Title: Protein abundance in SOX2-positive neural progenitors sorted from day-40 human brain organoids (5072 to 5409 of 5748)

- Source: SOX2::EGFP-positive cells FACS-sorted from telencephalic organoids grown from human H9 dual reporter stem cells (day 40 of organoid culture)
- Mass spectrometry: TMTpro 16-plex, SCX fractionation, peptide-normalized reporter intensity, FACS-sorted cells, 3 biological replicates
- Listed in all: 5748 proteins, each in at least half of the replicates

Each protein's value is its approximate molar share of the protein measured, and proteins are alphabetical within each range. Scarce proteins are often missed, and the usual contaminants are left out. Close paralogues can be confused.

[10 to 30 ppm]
gene	description
ABL2	Tyrosine-protein kinase ABL2
ACAP2	Arf-GAP with coiled-coil, ANK repeat and PH domain-containing protein 2
ACTR5	Actin-related protein 5
ADAM9	Disintegrin and metalloproteinase domain-containing protein 9
ADNP2	Activity-dependent neuroprotector homeobox protein 2
AHNAK	Neuroblast differentiation-associated protein AHNAK
AKAP13	A-kinase anchor protein 13
AMOTL2	Angiomotin-like protein 2
ANO8	Anoctamin-8
APBA1	Amyloid-beta A4 precursor protein-binding family A member 1
APPBP2	Amyloid protein-binding protein 2
ARNT2	Aryl hydrocarbon receptor nuclear translocator 2
ARV1	Protein ARV1
AUH	Methylglutaconyl-CoA hydratase, mitochondrial
B4GALNT4	N-acetyl-beta-glucosaminyl-glycoprotein 4-beta-N-acetylgalactosaminyltransferase 1
BACH1	Transcription regulator protein BACH1
BAD	Bcl2-associated agonist of cell death
BAP1	Ubiquitin carboxyl-terminal hydrolase BAP1
BCAS3	BCAS3 microtubule associated cell migration factor
BCL9L	B-cell CLL/lymphoma 9-like protein
BICD2	Protein bicaudal D homolog 2
BIRC6	Dual E2 ubiquitin-conjugating enzyme/E3 ubiquitin-protein ligase BIRC6
BRAF	Serine/threonine-protein kinase B-raf
CAMK2A	Calcium/calmodulin-dependent protein kinase type II subunit alpha
CARMIL1	F-actin-uncapping protein LRRC16A
CBFA2T2	Protein CBFA2T2
CBX6	Chromobox protein homolog 6
CCDC8	Coiled-coil domain-containing protein 8
CCNT2	Cyclin-T2
CHD9	Chromodomain-helicase-DNA-binding protein 9
CHM	Rab proteins geranylgeranyltransferase component A 1
CHTF18	Chromosome transmission fidelity protein 18 homolog
CLK3	Dual specificity protein kinase CLK3
CLK4	Dual specificity protein kinase CLK4
CLYBL	Citramalyl-CoA lyase, mitochondrial
COQ8A	Atypical kinase COQ8A, mitochondrial
CPEB4	Cytoplasmic polyadenylation element-binding protein 4
CPT1C	Palmitoyl thioesterase CPT1C
CRTC3	CREB-regulated transcription coactivator 3
CSNK1D	Casein kinase I isoform delta
CUEDC2	CUE domain-containing protein 2
DCP1B	mRNA-decapping enzyme 1B
DDR1	Epithelial discoidin domain-containing receptor 1
DDX28	Probable ATP-dependent RNA helicase DDX28
DDX59	Probable ATP-dependent RNA helicase DDX59
DENND4C	DENN domain-containing protein 4C
DMWD	Dystrophia myotonica WD repeat-containing protein
DNAJB4	DnaJ homolog subfamily B member 4
DNMT3B	DNA (cytosine-5)-methyltransferase 3B
DPP6	A-type potassium channel modulatory protein DPP6
DYNC1I1	Cytoplasmic dynein 1 intermediate chain 1
DYNC2H1	Cytoplasmic dynein 2 heavy chain 1
EDIL3	EGF-like repeat and discoidin I-like domain-containing protein 3
EIF2AK4	eIF-2-alpha kinase GCN2
ELL	RNA polymerase II elongation factor ELL
EPC1	Enhancer of polycomb homolog 1
ERAL1	GTPase Era, mitochondrial
EXOC6	Exocyst complex component 6
FAM110A	Protein FAM110A
FAM171A2	Protein FAM171A2
FAM200C	Protein FAM200C
FANCD2	Fanconi anemia group D2 protein
FBXO30	F-box only protein 30
FBXO38	F-box only protein 38
FBXO6	F-box only protein 6
FBXW9	F-box/WD repeat-containing protein 9
FEZF2	Fez family zinc finger protein 2
FHOD3	FH1/FH2 domain-containing protein 3
FIG4	Polyphosphoinositide phosphatase
FKBPL	FK506-binding protein-like
FOCAD	Focadhesin
FOXO3	Forkhead box protein O3
FRYL	Protein furry homolog-like
GBA2	Non-lysosomal glucosylceramidase
GCFC2	Intron Large complex component GCFC2
GFOD1	Glucose-fructose oxidoreductase domain-containing protein 1
GGA2	ADP-ribosylation factor-binding protein GGA2
GGT7	Glutathione hydrolase 7
GLCE	D-glucuronyl C5-epimerase
GRIA3	Glutamate receptor 3
GRIP1	Glutamate receptor-interacting protein 1
HACE1	E3 ubiquitin-protein ligase HACE1
HDAC4	Histone deacetylase 4
HDAC9	Histone deacetylase 9
HEATR5B	HEAT repeat-containing protein 5B
HEATR6	HEAT repeat-containing protein 6
HECW1	E3 ubiquitin-protein ligase HECW1
HPS4	BLOC-3 complex member HPS4
HS6ST2	Heparan-sulfate 6-O-sulfotransferase 2
HSPA12A	Heat shock 70 kDa protein 12A
IDS	Iduronate 2-sulfatase
IFT122	Intraflagellar transport protein 122 homolog
INCENP	Inner centromere protein
INO80	Chromatin-remodeling ATPase INO80
INTS10	Integrator complex subunit 10
JADE3	Protein Jade-3
KALRN	Kalirin
KANSL2	KAT8 regulatory NSL complex subunit 2
KCNN2	Small conductance calcium-activated potassium channel protein 2
KDM6A	Lysine-specific demethylase 6A
KIAA1549	UPF0606 protein KIAA1549
KIF20A	Kinesin-like protein KIF20A
KIF23	Kinesin-like protein KIF23
KLHL9	Kelch-like protein 9
LENG1	Leukocyte receptor cluster member 1
LIG4	DNA ligase 4
LMF1	Lipase maturation factor 1
LRRC14	Leucine-rich repeat-containing protein 14
MAGI2	Membrane-associated guanylate kinase, WW and PDZ domain-containing protein 2
MAN1B1	Endoplasmic reticulum mannosyl-oligosaccharide 1,2-alpha-mannosidase
MANEAL	Glycoprotein endo-alpha-1,2-mannosidase-like protein
MARK2	Serine/threonine-protein kinase MARK2
MARS2	Methionine--tRNA ligase, mitochondrial
MBIP	MAP3K12-binding inhibitory protein 1
MCEE	Methylmalonyl-CoA epimerase, mitochondrial
MCF2L	Guanine nucleotide exchange factor DBS
MCL1	Induced myeloid leukemia cell differentiation protein Mcl-1
ME3	NADP-dependent malic enzyme, mitochondrial
METTL2B	tRNA N(3)-cytidine methyltransferase METTL2B
MOV10	Helicase MOV-10
MTM1	Myotubularin
MTMR3	Phosphatidylinositol-3,5-bisphosphate 3-phosphatase MTMR3
MTNAP1	Mitochondrial nucleoid-associated protein 1
MTTP	Microsomal triglyceride transfer protein large subunit
NCAPG2	Condensin-2 complex subunit G2
NCOR2	Nuclear receptor corepressor 2
NEK1	Serine/threonine-protein kinase Nek1
NEO1	Neogenin
NEUROD6	Neurogenic differentiation factor 6
NFASC	Neurofascin
NFKB2	Nuclear factor NF-kappa-B p100 subunit
NFRKB	Nuclear factor related to kappa-B-binding protein
NHSL1	NHS-like protein 1
NKTR	NK-tumor recognition protein
NOM1	Nucleolar MIF4G domain-containing protein 1
NOS1AP	Carboxyl-terminal PDZ ligand of neuronal nitric oxide synthase protein
NPAS3	Neuronal PAS domain-containing protein 3
NPTXR	Neuronal pentraxin receptor
NRBP2	Nuclear receptor-binding protein 2
NUFIP1	FMR1-interacting protein NUFIP1
OBI1	ORC ubiquitin ligase 1
ODF2	Outer dense fiber protein 2
OPHN1	Oligophrenin-1
OPLAH	5-oxoprolinase
OTUD4	OTU domain-containing protein 4
P4HTM	Transmembrane prolyl 4-hydroxylase
PASK	PAS domain-containing serine/threonine-protein kinase
PDE4B	3',5'-cyclic-AMP phosphodiesterase 4B
PDE4DIP	Myomegalin
PDF	Peptide deformylase, mitochondrial
PDZRN3	E3 ubiquitin-protein ligase PDZRN3
PEX1	Peroxisomal ATPase PEX1
PGAP4	GPI-N-acetylgalactosamine transferase PGAP4
PHF1	PHD finger protein 1
PHF20	PHD finger protein 20
PHKG2	Phosphorylase b kinase gamma catalytic chain, liver/testis isoform
PHLDB1	Pleckstrin homology-like domain family B member 1
PI4KA	Phosphatidylinositol 4-kinase alpha
PIGN	GPI ethanolamine phosphate transferase 1
PIGO	GPI ethanolamine phosphate transferase 3, catalytic subunit
PIKFYVE	1-phosphatidylinositol 3-phosphate 5-kinase
PJA2	E3 ubiquitin-protein ligase Praja-2
PLEKHA1	Pleckstrin homology domain-containing family A member 1
PLEKHA7	Pleckstrin homology domain-containing family A member 7
PLXNA4	Plexin-A4
PLXNB1	Plexin-B1
PNMA8B	Paraneoplastic antigen-like protein 8B
PNPLA6	Patatin-like phospholipase domain-containing protein 6
POLE	DNA polymerase epsilon catalytic subunit A
POLG2	DNA polymerase subunit gamma-2
PPFIA1	Liprin-alpha-1
PPM1D	Protein phosphatase 1D
PPP1R9A	Neurabin-1
PPP6R1	Serine/threonine-protein phosphatase 6 regulatory subunit 1
PRADC1	Protease-associated domain-containing protein 1
PRDM16	Histone-lysine N-methyltransferase PRDM16
PRDM2	PR domain zinc finger protein 2
PROX1	Prospero homeobox protein 1
PRPH	Peripherin
PRR14	Proline-rich protein 14
PSD3	PH and SEC7 domain-containing protein 3
PTPRS	Receptor-type tyrosine-protein phosphatase S
RAB39A	Ras-related protein Rab-39A
RALGAPA2	Ral GTPase-activating protein subunit alpha-2
RAP1GAP	Rap1 GTPase-activating protein 1
RAPGEF2	Rap guanine nucleotide exchange factor 2
RB1CC1	RB1-inducible coiled-coil protein 1
REEP2	Receptor expression-enhancing protein 2
RENBP	N-acylglucosamine 2-epimerase
RFTN1	Raftlin
RFTN2	Raftlin-2
RIOK1	Serine/threonine-protein kinase RIO1
RIOK2	Serine/threonine-protein kinase RIO2
RIOX2	Ribosomal oxygenase 2
RNF123	E3 ubiquitin-protein ligase RNF123
RNF31	E3 ubiquitin-protein ligase RNF31
RRAGB	Ras-related GTP-binding protein B
RUFY2	RUN and FYVE domain-containing protein 2
SBF2	Myotubularin-related protein 13
SCARB1	Scavenger receptor class B member 1
SCG2	Secretogranin-2
SCG3	Secretogranin-3
SCRT1	Transcriptional repressor scratch 1
SETD1B	Histone-lysine N-methyltransferase SETD1B
SEZ6	Seizure protein 6 homolog
SH3BP4	SH3 domain-binding protein 4
SH3BP5L	SH3 domain-binding protein 5-like
SH3RF1	E3 ubiquitin-protein ligase SH3RF1
SHARPIN	Sharpin
SLC12A2	Solute carrier family 12 member 2
SLC12A7	Solute carrier family 12 member 7
SLC25A14	Brain mitochondrial carrier protein 1
SLC25A25	Mitochondrial adenyl nucleotide antiporter SLC25A25
SLC9A7	Sodium/hydrogen exchanger 7
SMARCAL1	SWI/SNF-related matrix-associated actin-dependent regulator of chromatin subfamily A-like protein 1
SMG1	Serine/threonine-protein kinase SMG1
SMG6	Telomerase-binding protein EST1A
SPATS2	Spermatogenesis-associated serine-rich protein 2
SPG11	Spatacsin
SRCIN1	SRC kinase signaling inhibitor 1
STK11IP	Serine/threonine-protein kinase 11-interacting protein
STOM	Stomatin
SULT1A1	Sulfotransferase 1A1
SUPT20H	Transcription factor SPT20 homolog
TAF1	Transcription initiation factor TFIID subunit 1
TAF2	Transcription initiation factor TFIID subunit 2
TANC2	Protein TANC2
TCP11L1	T-complex protein 11-like protein 1
TDRD7	Tudor domain-containing protein 7
TECPR1	Tectonin beta-propeller repeat-containing protein 1
TEFM	Transcription elongation factor, mitochondrial
TINF2	TERF1-interacting nuclear factor 2
TJP2	Tight junction protein 2
TLK1	Serine/threonine-protein kinase tousled-like 1
TMEM87A	Transmembrane protein 87A
TONSL	Tonsoku-like protein
TOP3A	DNA topoisomerase 3-alpha
TOPBP1	DNA topoisomerase 2-binding protein 1
TOR3A	Torsin-3A
TRAPPC10	Trafficking protein particle complex subunit 10
TRIM32	E3 ubiquitin-protein ligase TRIM32
TRIM9	E3 ubiquitin-protein ligase TRIM9
TSTD2	Thiosulfate sulfurtransferase/rhodanese-like domain-containing protein 2
TTC13	Tetratricopeptide repeat protein 13
TTC21B	Tetratricopeptide repeat protein 21B
TTC7B	Tetratricopeptide repeat protein 7B
TUT1	Speckle targeted PIP5K1A-regulated poly(A) polymerase
TXNDC15	Thioredoxin domain-containing protein 15
UBE3C	Ubiquitin-protein ligase E3C
UBN2	Ubinuclein-2
UBR3	E3 ubiquitin-protein ligase UBR3
UNC13B	Protein unc-13 homolog B
URB2	Unhealthy ribosome biogenesis protein 2 homolog
USP13	Ubiquitin carboxyl-terminal hydrolase 13
USP28	Ubiquitin carboxyl-terminal hydrolase 28
VGF	Neurosecretory protein VGF
VPS13A	Intermembrane lipid transfer protein VPS13A
VWA8	von Willebrand factor A domain-containing protein 8
WDFY3	WD repeat and FYVE domain-containing protein 3
WDR19	WD repeat-containing protein 19
WDR35	WD repeat-containing protein 35
WDR59	GATOR2 complex protein WDR59
WDSUB1	WD repeat, SAM and U-box domain-containing protein 1
WNK3	Serine/threonine-protein kinase WNK3
WWP2	NEDD4-like E3 ubiquitin-protein ligase WWP2
XPO6	Exportin-6
YBX2	Y-box-binding protein 2
ZBTB17	Zinc finger and BTB domain-containing protein 17
ZBTB21	Zinc finger and BTB domain-containing protein 21
ZDHHC4	Palmitoyltransferase ZDHHC4
ZFP37	Zinc finger protein 37 homolog
ZFP62	Zinc finger protein 62 homolog
ZNF276	Zinc finger protein 276
ZNF281	Zinc finger protein 281
ZNF445	Zinc finger protein 445
ZNF581	Zinc finger protein 581
ZNF587	Zinc finger protein 587
ZNF592	Zinc finger protein 592
ZNF644	Zinc finger protein 644
ZNF703	Zinc finger protein 703
ZNF770	Zinc finger protein 770
ZNF853	Zinc finger protein 853
ZZZ3	ZZ-type zinc finger-containing protein 3

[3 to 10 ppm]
symbol	protein
ABCD4	Lysosomal cobalamin transporter ABCD4
AKAP14	A-kinase anchor protein 14
ALDH1L2	Mitochondrial 10-formyltetrahydrofolate dehydrogenase
AMOT	Angiomotin
ATG2B	Autophagy-related protein 2 homolog B
BLTP3B	Bridge-like lipid transfer protein family member 3B
C7orf25	UPF0415 protein C7orf25
CREB5	Cyclic AMP-responsive element-binding protein 5
DCAF15	DDB1- and CUL4-associated factor 15
DCAF6	DDB1- and CUL4-associated factor 6
DDX31	ATP-dependent DNA helicase DDX31
DIP2C	Disco-interacting protein 2 homolog C
DOCK11	Dedicator of cytokinesis protein 11
DOCK4	Dedicator of cytokinesis protein 4
DROSHA	Ribonuclease 3
ELAPOR1	Endosome/lysosome-associated apoptosis and autophagy regulator 1
EPHB2	Ephrin type-B receptor 2
FDX2	Ferredoxin-2, mitochondrial
FER	Tyrosine-protein kinase Fer
HPS6	BLOC-2 complex member HPS6
IREB2	Iron-responsive element-binding protein 2
KIAA1217	Sickle tail protein homolog
KLHL42	Kelch-like protein 42
KNTC1	Kinetochore-associated protein 1
LRCH3	DISP complex protein LRCH3
MAST1	Microtubule-associated serine/threonine-protein kinase 1
MIB1	E3 ubiquitin-protein ligase MIB1
MYCBP2	E3 ubiquitin-protein ligase MYCBP2
NFKBIL1	NF-kappa-B inhibitor-like protein 1
PAK5	Serine/threonine-protein kinase PAK 5
PCGF3	Polycomb group RING finger protein 3
PCYT1B	Choline-phosphate cytidylyltransferase B
PIBF1	Progesterone-induced-blocking factor 1
PROS1	Vitamin K-dependent protein S
RAD54L2	Helicase ARIP4
RGL2	Ral guanine nucleotide dissociation stimulator-like 2
SARDH	Sarcosine dehydrogenase, mitochondrial
SCUBE1	Signal peptide, CUB and EGF-like domain-containing protein 1
SELENOO	Protein adenylyltransferase SelO, mitochondrial
SERPINB8	Serpin B8
SHB	SH2 domain-containing adapter protein B
SLC1A2	Excitatory amino acid transporter 2
SLC38A10	Solute carrier family 38 member 10
SMG5	Nonsense-mediated mRNA decay factor SMG5
SOWAHC	Ankyrin repeat domain-containing protein SOWAHC
TBC1D1	TBC1 domain family member 1
TEX2	Testis-expressed protein 2
TNIK	TRAF2 and NCK-interacting protein kinase
TRAF3	TNF receptor-associated factor 3
TRIOBP	TRIO and F-actin-binding protein
TUT7	Terminal uridylyltransferase 7
URGCP	Up-regulator of cell proliferation
VPS13C	Intermembrane lipid transfer protein VPS13C
ZBTB12	Zinc finger and BTB domain-containing protein 12
ZFPM2	Zinc finger protein ZFPM2